== Proteins of whole saliva from adults with symptoms suggestive of tuberculosis (1 to 261 of 522) ==

Whole saliva was collected from adults who came to a clinic with symptoms suggestive of tuberculosis. Some were later confirmed to have tuberculosis and the others had other respiratory diseases, and both groups are combined here. Salivary proteins were precipitated, digested with trypsin and analysed by label-free mass spectrometry.

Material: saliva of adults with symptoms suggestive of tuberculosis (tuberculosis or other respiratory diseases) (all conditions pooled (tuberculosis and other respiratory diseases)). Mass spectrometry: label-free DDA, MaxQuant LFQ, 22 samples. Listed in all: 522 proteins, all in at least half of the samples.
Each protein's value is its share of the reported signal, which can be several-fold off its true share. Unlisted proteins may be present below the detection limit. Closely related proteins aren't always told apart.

{"rank": 1, "symbol": "AMY1A", "abundance (%)": 18, "detected_in": "22/22"}
{"rank": 2, "symbol": "ALB", "abundance (%)": 10, "detected_in": "22/22"}
{"rank": 3, "symbol": "IGHA1", "abundance (%)": 5.9, "detected_in": "22/22"}
{"rank": 4, "symbol": "PIGR", "abundance (%)": 5.2, "detected_in": "22/22"}
{"rank": 5, "symbol": "PIP", "abundance (%)": 3.4, "detected_in": "22/22"}
{"rank": 6, "symbol": "IGKC", "abundance (%)": 2.7, "detected_in": "22/22"}
{"rank": 7, "symbol": "MUC5B", "abundance (%)": 2.7, "detected_in": "22/22"}
{"rank": 8, "symbol": "ACTG1", "abundance (%)": 2.6, "detected_in": "22/22"}
{"rank": 9, "symbol": "IGHG1", "abundance (%)": 2.1, "detected_in": "22/22"}
{"rank": 10, "symbol": "AZGP1", "abundance (%)": 1.7, "detected_in": "22/22"}
{"rank": 11, "symbol": "S100A8", "abundance (%)": 1.5, "detected_in": "22/22"}
{"rank": 12, "symbol": "A2ML1", "abundance (%)": 1.4, "detected_in": "22/22"}
{"rank": 13, "symbol": "JCHAIN", "abundance (%)": 1.3, "detected_in": "22/22"}
{"rank": 14, "symbol": "ENO1", "abundance (%)": 1.1, "detected_in": "22/22"}
{"rank": 15, "symbol": "IGLL5/IGLC1", "abundance (%)": 1.1, "detected_in": "22/22"}
{"rank": 16, "symbol": "KRT13", "abundance (%)": 1.1, "detected_in": "22/22"}
{"rank": 17, "symbol": "S100A9", "abundance (%)": 1.1, "detected_in": "22/22"}
{"rank": 18, "symbol": "LTF", "abundance (%)": 1.1, "detected_in": "22/22"}
{"rank": 19, "symbol": "HBB", "abundance (%)": 1, "detected_in": "22/22"}
{"rank": 20, "symbol": "IGHA2", "abundance (%)": 0.96, "detected_in": "22/22"}
{"rank": 21, "symbol": "CST4", "abundance (%)": 0.92, "detected_in": "22/22"}
{"rank": 22, "symbol": "CA6", "abundance (%)": 0.82, "detected_in": "22/22"}
{"rank": 23, "symbol": "SFN", "abundance (%)": 0.82, "detected_in": "22/22"}
{"rank": 24, "symbol": "TF", "abundance (%)": 0.75, "detected_in": "22/22"}
{"rank": 25, "symbol": "GSTP1", "abundance (%)": 0.67, "detected_in": "22/22"}
{"rank": 26, "symbol": "HBA1", "abundance (%)": 0.66, "detected_in": "22/22"}
{"rank": 27, "symbol": "YWHAZ", "abundance (%)": 0.57, "detected_in": "22/22"}
{"rank": 28, "symbol": "HP", "abundance (%)": 0.57, "detected_in": "22/22"}
{"rank": 29, "symbol": "TXN", "abundance (%)": 0.55, "detected_in": "22/22"}
{"rank": 30, "symbol": "DMBT1", "abundance (%)": 0.54, "detected_in": "22/22"}
{"rank": 31, "symbol": "GAPDH", "abundance (%)": 0.52, "detected_in": "22/22"}
{"rank": 32, "symbol": "SERPINB3", "abundance (%)": 0.5, "detected_in": "22/22"}
{"rank": 33, "symbol": "CSTB", "abundance (%)": 0.49, "detected_in": "22/22"}
{"rank": 34, "symbol": "TGM3", "abundance (%)": 0.49, "detected_in": "22/22"}
{"rank": 35, "symbol": "LPO", "abundance (%)": 0.48, "detected_in": "22/22"}
{"rank": 36, "symbol": "SERPINB1", "abundance (%)": 0.47, "detected_in": "22/22"}
{"rank": 37, "symbol": "SERPINA1", "abundance (%)": 0.45, "detected_in": "22/22"}
{"rank": 38, "symbol": "P4HB", "abundance (%)": 0.45, "detected_in": "22/22"}
{"rank": 39, "symbol": "KRT4", "abundance (%)": 0.43, "detected_in": "22/22"}
{"rank": 40, "symbol": "IGHM", "abundance (%)": 0.42, "detected_in": "22/22"}
{"rank": 41, "symbol": "HSPA1B/HSPA1A", "abundance (%)": 0.42, "detected_in": "22/22"}
{"rank": 42, "symbol": "PGD", "abundance (%)": 0.42, "detected_in": "22/22"}
{"rank": 43, "symbol": "KRT6A", "abundance (%)": 0.41, "detected_in": "22/22"}
{"rank": 44, "symbol": "LEG1", "abundance (%)": 0.39, "detected_in": "22/22"}
{"rank": 45, "symbol": "TPI1", "abundance (%)": 0.38, "detected_in": "22/22"}
{"rank": 46, "symbol": "KLK1", "abundance (%)": 0.37, "detected_in": "22/22"}
{"rank": 47, "symbol": "CST1", "abundance (%)": 0.36, "detected_in": "22/22"}
{"rank": 48, "symbol": "ZG16B", "abundance (%)": 0.36, "detected_in": "22/22"}
{"rank": 49, "symbol": "HSPA8", "abundance (%)": 0.33, "detected_in": "22/22"}
{"rank": 50, "symbol": "C3", "abundance (%)": 0.32, "detected_in": "22/22"}
{"rank": 51, "symbol": "SERPINB13", "abundance (%)": 0.32, "detected_in": "22/22"}
{"rank": 52, "symbol": "FABP5", "abundance (%)": 0.31, "detected_in": "22/22"}
{"rank": 53, "symbol": "FCGBP", "abundance (%)": 0.31, "detected_in": "22/22"}
{"rank": 54, "symbol": "ALDOA", "abundance (%)": 0.3, "detected_in": "22/22"}
{"rank": 55, "symbol": "ACTA1/ACTC1/ACTG2/…", "abundance (%)": 0.3, "detected_in": "20/22"}
{"rank": 56, "symbol": "A2M", "abundance (%)": 0.29, "detected_in": "22/22"}
{"rank": 57, "symbol": "BPIFA2", "abundance (%)": 0.29, "detected_in": "22/22"}
{"rank": 58, "symbol": "CST5", "abundance (%)": 0.29, "detected_in": "22/22"}
{"rank": 59, "symbol": "TKT", "abundance (%)": 0.28, "detected_in": "22/22"}
{"rank": 60, "symbol": "SPRR3", "abundance (%)": 0.28, "detected_in": "22/22"}
{"rank": 61, "symbol": "CRNN", "abundance (%)": 0.28, "detected_in": "22/22"}
{"rank": 62, "symbol": "ACTN4", "abundance (%)": 0.27, "detected_in": "22/22"}
{"rank": 63, "symbol": "LGALS3BP", "abundance (%)": 0.26, "detected_in": "22/22"}
{"rank": 64, "symbol": "ANXA1", "abundance (%)": 0.26, "detected_in": "22/22"}
{"rank": 65, "symbol": "GSN", "abundance (%)": 0.26, "detected_in": "22/22"}
{"rank": 66, "symbol": "IGLC3/IGLC2/IGLC6", "abundance (%)": 0.25, "detected_in": "21/22"}
{"rank": 67, "symbol": "IL1RN", "abundance (%)": 0.25, "detected_in": "22/22"}
{"rank": 68, "symbol": "GPI", "abundance (%)": 0.25, "detected_in": "22/22"}
{"rank": 69, "symbol": "KRT16", "abundance (%)": 0.25, "detected_in": "22/22"}
{"rank": 70, "symbol": "BPIFB2", "abundance (%)": 0.24, "detected_in": "22/22"}
{"rank": 71, "symbol": "IGHG2", "abundance (%)": 0.23, "detected_in": "22/22"}
{"rank": 72, "symbol": "LDHA", "abundance (%)": 0.23, "detected_in": "22/22"}
{"rank": 73, "symbol": "PPIA", "abundance (%)": 0.23, "detected_in": "22/22"}
{"rank": 74, "symbol": "TALDO1", "abundance (%)": 0.22, "detected_in": "22/22"}
{"rank": 75, "symbol": "IGHV3OR16-9", "abundance (%)": 0.22, "detected_in": "22/22"}
{"rank": 76, "symbol": "HSPA5", "abundance (%)": 0.21, "detected_in": "22/22"}
{"rank": 77, "symbol": "SERPINB5", "abundance (%)": 0.21, "detected_in": "22/22"}
{"rank": 78, "symbol": "PGK1", "abundance (%)": 0.2, "detected_in": "22/22"}
{"rank": 79, "symbol": "PRH1", "abundance (%)": 0.2, "detected_in": "22/22"}
{"rank": 80, "symbol": "LCP1", "abundance (%)": 0.2, "detected_in": "21/22"}
{"rank": 81, "symbol": "TCN1", "abundance (%)": 0.2, "detected_in": "22/22"}
{"rank": 82, "symbol": "ALDH3A1", "abundance (%)": 0.18, "detected_in": "22/22"}
{"rank": 83, "symbol": "DSG3", "abundance (%)": 0.17, "detected_in": "22/22"}
{"rank": 84, "symbol": "HPX", "abundance (%)": 0.15, "detected_in": "22/22"}
{"rank": 85, "symbol": "CST2", "abundance (%)": 0.15, "detected_in": "21/22"}
{"rank": 86, "symbol": "PLS3", "abundance (%)": 0.14, "detected_in": "22/22"}
{"rank": 87, "symbol": "DSC2", "abundance (%)": 0.14, "detected_in": "22/22"}
{"rank": 88, "symbol": "LTA4H", "abundance (%)": 0.14, "detected_in": "22/22"}
{"rank": 89, "symbol": "EZR", "abundance (%)": 0.14, "detected_in": "22/22"}
{"rank": 90, "symbol": "PGAM1", "abundance (%)": 0.13, "detected_in": "22/22"}
{"rank": 91, "symbol": "PRDX1", "abundance (%)": 0.13, "detected_in": "22/22"}
{"rank": 92, "symbol": "IGKV2D-29/IGKV2-29/IGKV2D-26", "abundance (%)": 0.12, "detected_in": "21/22"}
{"rank": 93, "symbol": "HSP90AA1", "abundance (%)": 0.11, "detected_in": "22/22"}
{"rank": 94, "symbol": "PKM", "abundance (%)": 0.11, "detected_in": "22/22"}
{"rank": 95, "symbol": "LCN2", "abundance (%)": 0.11, "detected_in": "22/22"}
{"rank": 96, "symbol": "CAP1", "abundance (%)": 0.11, "detected_in": "22/22"}
{"rank": 97, "symbol": "DSG1", "abundance (%)": 0.11, "detected_in": "22/22"}
{"rank": 98, "symbol": "ERO1A", "abundance (%)": 0.11, "detected_in": "22/22"}
{"rank": 99, "symbol": "MMP9", "abundance (%)": 0.1, "detected_in": "20/22"}
{"rank": 100, "symbol": "MYH9", "abundance (%)": 0.1, "detected_in": "22/22"}
{"rank": 101, "symbol": "GDI2", "abundance (%)": 0.1, "detected_in": "22/22"}
{"rank": 102, "symbol": "IGKV3-20", "abundance (%)": 0.1, "detected_in": "22/22"}
{"rank": 103, "symbol": "NUCB2", "abundance (%)": 0.1, "detected_in": "22/22"}
{"rank": 104, "symbol": "YWHAE", "abundance (%)": 0.1, "detected_in": "22/22"}
{"rank": 105, "symbol": "MPO", "abundance (%)": 0.099, "detected_in": "21/22"}
{"rank": 106, "symbol": "CAT", "abundance (%)": 0.096, "detected_in": "22/22"}
{"rank": 107, "symbol": "SERPINA3", "abundance (%)": 0.092, "detected_in": "22/22"}
{"rank": 108, "symbol": "PEBP1", "abundance (%)": 0.092, "detected_in": "22/22"}
{"rank": 109, "symbol": "FGB", "abundance (%)": 0.09, "detected_in": "22/22"}
{"rank": 110, "symbol": "NPEPPS", "abundance (%)": 0.09, "detected_in": "22/22"}
{"rank": 111, "symbol": "GC", "abundance (%)": 0.088, "detected_in": "22/22"}
{"rank": 112, "symbol": "CES2", "abundance (%)": 0.085, "detected_in": "22/22"}
{"rank": 113, "symbol": "IGHG3", "abundance (%)": 0.085, "detected_in": "22/22"}
{"rank": 114, "symbol": "FGG", "abundance (%)": 0.08, "detected_in": "22/22"}
{"rank": 115, "symbol": "PSAP", "abundance (%)": 0.077, "detected_in": "22/22"}
{"rank": 116, "symbol": "CES1", "abundance (%)": 0.076, "detected_in": "22/22"}
{"rank": 117, "symbol": "IGKV1-33/IGKV1D-33", "abundance (%)": 0.075, "detected_in": "22/22"}
{"rank": 118, "symbol": "PYGL", "abundance (%)": 0.075, "detected_in": "22/22"}
{"rank": 119, "symbol": "CP", "abundance (%)": 0.072, "detected_in": "22/22"}
{"rank": 120, "symbol": "KRT5", "abundance (%)": 0.068, "detected_in": "21/22"}
{"rank": 121, "symbol": "HSPB1", "abundance (%)": 0.067, "detected_in": "22/22"}
{"rank": 122, "symbol": "KRT10", "abundance (%)": 0.065, "detected_in": "22/22"}
{"rank": 123, "symbol": "DEFA3/DEFA1", "abundance (%)": 0.065, "detected_in": "19/22"}
{"rank": 124, "symbol": "PRDX6", "abundance (%)": 0.062, "detected_in": "22/22"}
{"rank": 125, "symbol": "ENDOU", "abundance (%)": 0.062, "detected_in": "22/22"}
{"rank": 126, "symbol": "PFN1", "abundance (%)": 0.061, "detected_in": "22/22"}
{"rank": 127, "symbol": "PNP", "abundance (%)": 0.059, "detected_in": "22/22"}
{"rank": 128, "symbol": "TAGLN2", "abundance (%)": 0.059, "detected_in": "22/22"}
{"rank": 129, "symbol": "MDH1", "abundance (%)": 0.059, "detected_in": "22/22"}
{"rank": 130, "symbol": "PGM2", "abundance (%)": 0.058, "detected_in": "22/22"}
{"rank": 131, "symbol": "AKR1B10", "abundance (%)": 0.057, "detected_in": "22/22"}
{"rank": 132, "symbol": "CAPN1", "abundance (%)": 0.055, "detected_in": "22/22"}
{"rank": 133, "symbol": "YWHAB", "abundance (%)": 0.055, "detected_in": "22/22"}
{"rank": 134, "symbol": "NME2/NME2P1", "abundance (%)": 0.054, "detected_in": "22/22"}
{"rank": 135, "symbol": "UBA1", "abundance (%)": 0.054, "detected_in": "22/22"}
{"rank": 136, "symbol": "VCL", "abundance (%)": 0.053, "detected_in": "22/22"}
{"rank": 137, "symbol": "LDHB", "abundance (%)": 0.052, "detected_in": "22/22"}
{"rank": 138, "symbol": "IGHV3-7/IGHV3-21/IGHV3-48/…", "abundance (%)": 0.052, "detected_in": "22/22"}
{"rank": 139, "symbol": "ECM1", "abundance (%)": 0.051, "detected_in": "22/22"}
{"rank": 140, "symbol": "GOT1", "abundance (%)": 0.05, "detected_in": "22/22"}
{"rank": 141, "symbol": "CFL1", "abundance (%)": 0.049, "detected_in": "22/22"}
{"rank": 142, "symbol": "ACTN1", "abundance (%)": 0.048, "detected_in": "22/22"}
{"rank": 143, "symbol": "CALML3", "abundance (%)": 0.048, "detected_in": "22/22"}
{"rank": 144, "symbol": "MSN", "abundance (%)": 0.047, "detected_in": "22/22"}
{"rank": 145, "symbol": "VIM", "abundance (%)": 0.047, "detected_in": "21/22"}
{"rank": 146, "symbol": "CLU", "abundance (%)": 0.046, "detected_in": "22/22"}
{"rank": 147, "symbol": "IVL", "abundance (%)": 0.045, "detected_in": "22/22"}
{"rank": 148, "symbol": "ALDH9A1", "abundance (%)": 0.045, "detected_in": "22/22"}
{"rank": 149, "symbol": "CSTA", "abundance (%)": 0.044, "detected_in": "22/22"}
{"rank": 150, "symbol": "CALR", "abundance (%)": 0.044, "detected_in": "22/22"}
{"rank": 151, "symbol": "MDH2", "abundance (%)": 0.043, "detected_in": "22/22"}
{"rank": 152, "symbol": "HSPA4", "abundance (%)": 0.042, "detected_in": "22/22"}
{"rank": 153, "symbol": "CTSB", "abundance (%)": 0.042, "detected_in": "22/22"}
{"rank": 154, "symbol": "CTSD", "abundance (%)": 0.042, "detected_in": "22/22"}
{"rank": 155, "symbol": "H2BC13/H2BC14/H2BC15/…", "abundance (%)": 0.041, "detected_in": "19/22"}
{"rank": 156, "symbol": "LYZ", "abundance (%)": 0.041, "detected_in": "20/22"}
{"rank": 157, "symbol": "ARHGDIB", "abundance (%)": 0.041, "detected_in": "21/22"}
{"rank": 158, "symbol": "S100A7/S100A7A", "abundance (%)": 0.041, "detected_in": "22/22"}
{"rank": 159, "symbol": "VCP", "abundance (%)": 0.04, "detected_in": "22/22"}
{"rank": 160, "symbol": "CAPG", "abundance (%)": 0.039, "detected_in": "22/22"}
{"rank": 161, "symbol": "TPM4", "abundance (%)": 0.039, "detected_in": "22/22"}
{"rank": 162, "symbol": "PRDX2", "abundance (%)": 0.039, "detected_in": "22/22"}
{"rank": 163, "symbol": "APOA1", "abundance (%)": 0.038, "detected_in": "21/22"}
{"rank": 164, "symbol": "SPARCL1", "abundance (%)": 0.037, "detected_in": "21/22"}
{"rank": 165, "symbol": "EEF2", "abundance (%)": 0.037, "detected_in": "21/22"}
{"rank": 166, "symbol": "C4A", "abundance (%)": 0.036, "detected_in": "22/22"}
{"rank": 167, "symbol": "HEBP2", "abundance (%)": 0.036, "detected_in": "22/22"}
{"rank": 168, "symbol": "PSME1", "abundance (%)": 0.036, "detected_in": "22/22"}
{"rank": 169, "symbol": "KRT14", "abundance (%)": 0.035, "detected_in": "20/22"}
{"rank": 170, "symbol": "PLTP", "abundance (%)": 0.035, "detected_in": "22/22"}
{"rank": 171, "symbol": "H4C1", "abundance (%)": 0.033, "detected_in": "21/22"}
{"rank": 172, "symbol": "UBB", "abundance (%)": 0.033, "detected_in": "22/22"}
{"rank": 173, "symbol": "ARHGDIA", "abundance (%)": 0.032, "detected_in": "21/22"}
{"rank": 174, "symbol": "IGHV3-72", "abundance (%)": 0.032, "detected_in": "15/22"}
{"rank": 175, "symbol": "RNASET2", "abundance (%)": 0.031, "detected_in": "22/22"}
{"rank": 176, "symbol": "BPIFB1", "abundance (%)": 0.031, "detected_in": "22/22"}
{"rank": 177, "symbol": "LCN1", "abundance (%)": 0.031, "detected_in": "22/22"}
{"rank": 178, "symbol": "HSP90AB1", "abundance (%)": 0.03, "detected_in": "22/22"}
{"rank": 179, "symbol": "PTGR1", "abundance (%)": 0.03, "detected_in": "21/22"}
{"rank": 180, "symbol": "CRISP3", "abundance (%)": 0.03, "detected_in": "20/22"}
{"rank": 181, "symbol": "NAMPT", "abundance (%)": 0.03, "detected_in": "22/22"}
{"rank": 182, "symbol": "SERPINB4", "abundance (%)": 0.03, "detected_in": "22/22"}
{"rank": 183, "symbol": "IQGAP1", "abundance (%)": 0.03, "detected_in": "22/22"}
{"rank": 184, "symbol": "ACTR3", "abundance (%)": 0.029, "detected_in": "22/22"}
{"rank": 185, "symbol": "CA1", "abundance (%)": 0.029, "detected_in": "15/22"}
{"rank": 186, "symbol": "A1BG", "abundance (%)": 0.029, "detected_in": "22/22"}
{"rank": 187, "symbol": "ARPC2", "abundance (%)": 0.029, "detected_in": "22/22"}
{"rank": 188, "symbol": "TPT1", "abundance (%)": 0.028, "detected_in": "21/22"}
{"rank": 189, "symbol": "PRDX5", "abundance (%)": 0.028, "detected_in": "21/22"}
{"rank": 190, "symbol": "CLIC1", "abundance (%)": 0.028, "detected_in": "22/22"}
{"rank": 191, "symbol": "CFB", "abundance (%)": 0.027, "detected_in": "22/22"}
{"rank": 192, "symbol": "LYPD3", "abundance (%)": 0.027, "detected_in": "22/22"}
{"rank": 193, "symbol": "TYMP", "abundance (%)": 0.027, "detected_in": "22/22"}
{"rank": 194, "symbol": "GSTO1", "abundance (%)": 0.026, "detected_in": "22/22"}
{"rank": 195, "symbol": "ANXA3", "abundance (%)": 0.026, "detected_in": "19/22"}
{"rank": 196, "symbol": "AHCY", "abundance (%)": 0.026, "detected_in": "22/22"}
{"rank": 197, "symbol": "PRKCSH", "abundance (%)": 0.026, "detected_in": "21/22"}
{"rank": 198, "symbol": "IGKV3-15/IGKV3D-7", "abundance (%)": 0.026, "detected_in": "14/22"}
{"rank": 199, "symbol": "CST3", "abundance (%)": 0.025, "detected_in": "22/22"}
{"rank": 200, "symbol": "SERPINC1", "abundance (%)": 0.025, "detected_in": "22/22"}
{"rank": 201, "symbol": "LMNA", "abundance (%)": 0.025, "detected_in": "18/22"}
{"rank": 202, "symbol": "NAGK", "abundance (%)": 0.025, "detected_in": "22/22"}
{"rank": 203, "symbol": "KRT76", "abundance (%)": 0.024, "detected_in": "20/22"}
{"rank": 204, "symbol": "G6PD", "abundance (%)": 0.024, "detected_in": "22/22"}
{"rank": 205, "symbol": "VAT1", "abundance (%)": 0.024, "detected_in": "21/22"}
{"rank": 206, "symbol": "PRTN3", "abundance (%)": 0.024, "detected_in": "19/22"}
{"rank": 207, "symbol": "LRG1", "abundance (%)": 0.023, "detected_in": "22/22"}
{"rank": 208, "symbol": "PDIA3", "abundance (%)": 0.023, "detected_in": "22/22"}
{"rank": 209, "symbol": "CPPED1", "abundance (%)": 0.023, "detected_in": "20/22"}
{"rank": 210, "symbol": "ACTR2", "abundance (%)": 0.023, "detected_in": "22/22"}
{"rank": 211, "symbol": "TIMP1", "abundance (%)": 0.023, "detected_in": "22/22"}
{"rank": 212, "symbol": "PDCD6IP", "abundance (%)": 0.022, "detected_in": "20/22"}
{"rank": 213, "symbol": "FGA", "abundance (%)": 0.022, "detected_in": "22/22"}
{"rank": 214, "symbol": "H2AC14/H2AC12/H2AJ/…", "abundance (%)": 0.022, "detected_in": "21/22"}
{"rank": 215, "symbol": "AKR1A1", "abundance (%)": 0.022, "detected_in": "22/22"}
{"rank": 216, "symbol": "PARK7", "abundance (%)": 0.022, "detected_in": "22/22"}
{"rank": 217, "symbol": "CAPZB", "abundance (%)": 0.022, "detected_in": "22/22"}
{"rank": 218, "symbol": "EEF1A1/EEF1A1P5", "abundance (%)": 0.021, "detected_in": "21/22"}
{"rank": 219, "symbol": "YWHAQ", "abundance (%)": 0.021, "detected_in": "21/22"}
{"rank": 220, "symbol": "CRABP2", "abundance (%)": 0.021, "detected_in": "18/22"}
{"rank": 221, "symbol": "BLVRB", "abundance (%)": 0.021, "detected_in": "22/22"}
{"rank": 222, "symbol": "IDH1", "abundance (%)": 0.02, "detected_in": "22/22"}
{"rank": 223, "symbol": "TPM3", "abundance (%)": 0.02, "detected_in": "21/22"}
{"rank": 224, "symbol": "SPRR2E", "abundance (%)": 0.02, "detected_in": "22/22"}
{"rank": 225, "symbol": "RNH1", "abundance (%)": 0.02, "detected_in": "21/22"}
{"rank": 226, "symbol": "IGHV6-1", "abundance (%)": 0.02, "detected_in": "16/22"}
{"rank": 227, "symbol": "CMPK1", "abundance (%)": 0.02, "detected_in": "20/22"}
{"rank": 228, "symbol": "SERPINB6", "abundance (%)": 0.02, "detected_in": "22/22"}
{"rank": 229, "symbol": "ME1", "abundance (%)": 0.02, "detected_in": "22/22"}
{"rank": 230, "symbol": "NCCRP1", "abundance (%)": 0.019, "detected_in": "22/22"}
{"rank": 231, "symbol": "CLCA4", "abundance (%)": 0.019, "detected_in": "22/22"}
{"rank": 232, "symbol": "PSMA7", "abundance (%)": 0.019, "detected_in": "22/22"}
{"rank": 233, "symbol": "ANXA2/ANXA2P2", "abundance (%)": 0.019, "detected_in": "22/22"}
{"rank": 234, "symbol": "CORO1A", "abundance (%)": 0.019, "detected_in": "20/22"}
{"rank": 235, "symbol": "S100A11", "abundance (%)": 0.019, "detected_in": "22/22"}
{"rank": 236, "symbol": "GLUL", "abundance (%)": 0.019, "detected_in": "20/22"}
{"rank": 237, "symbol": "WDR1", "abundance (%)": 0.019, "detected_in": "19/22"}
{"rank": 238, "symbol": "PGM1", "abundance (%)": 0.019, "detected_in": "22/22"}
{"rank": 239, "symbol": "PSMA6", "abundance (%)": 0.018, "detected_in": "22/22"}
{"rank": 240, "symbol": "SPRR1A", "abundance (%)": 0.018, "detected_in": "21/22"}
{"rank": 241, "symbol": "H3C15", "abundance (%)": 0.017, "detected_in": "22/22"}
{"rank": 242, "symbol": "UGP2", "abundance (%)": 0.017, "detected_in": "21/22"}
{"rank": 243, "symbol": "PRSS8", "abundance (%)": 0.017, "detected_in": "21/22"}
{"rank": 244, "symbol": "GOT2", "abundance (%)": 0.017, "detected_in": "21/22"}
{"rank": 245, "symbol": "PGLS", "abundance (%)": 0.016, "detected_in": "22/22"}
{"rank": 246, "symbol": "GSS", "abundance (%)": 0.016, "detected_in": "22/22"}
{"rank": 247, "symbol": "CBR1", "abundance (%)": 0.016, "detected_in": "20/22"}
{"rank": 248, "symbol": "SERPINB2", "abundance (%)": 0.016, "detected_in": "22/22"}
{"rank": 249, "symbol": "PDIA6", "abundance (%)": 0.016, "detected_in": "21/22"}
{"rank": 250, "symbol": "CAPZA1", "abundance (%)": 0.016, "detected_in": "21/22"}
{"rank": 251, "symbol": "ELANE", "abundance (%)": 0.016, "detected_in": "18/22"}
{"rank": 252, "symbol": "IGLV3-21", "abundance (%)": 0.016, "detected_in": "14/22"}
{"rank": 253, "symbol": "MYL6", "abundance (%)": 0.016, "detected_in": "22/22"}
{"rank": 254, "symbol": "TTR", "abundance (%)": 0.016, "detected_in": "21/22"}
{"rank": 255, "symbol": "AHSG", "abundance (%)": 0.016, "detected_in": "21/22"}
{"rank": 256, "symbol": "GLOD4", "abundance (%)": 0.016, "detected_in": "22/22"}
{"rank": 257, "symbol": "GANAB", "abundance (%)": 0.016, "detected_in": "22/22"}
{"rank": 258, "symbol": "HSPD1", "abundance (%)": 0.016, "detected_in": "21/22"}
{"rank": 259, "symbol": "ITGAM", "abundance (%)": 0.015, "detected_in": "17/22"}
{"rank": 260, "symbol": "PLIN3", "abundance (%)": 0.015, "detected_in": "20/22"}
{"rank": 261, "symbol": "PYGB", "abundance (%)": 0.015, "detected_in": "17/22"}

Salivary alpha-amylase and albumin lead the list, followed by the parts of secretory IgA (IGHA1, the polymeric immunoglobulin receptor and the J chain) and gland products such as prolactin-inducible protein, mucin-5B, cystatins, carbonic anhydrase 6 and lactoperoxidase. Keratins 13, 4 and 6A and other squamous-epithelium proteins come from shed cells of the oral lining, and the neutrophil proteins S100A8 and S100A9 are also prominent. Hemoglobin and haptoglobin point to some blood or plasma leaking into the saliva, which is common in people with oral or respiratory disease. Values are each protein's share of the total measured intensity, not absolute amounts.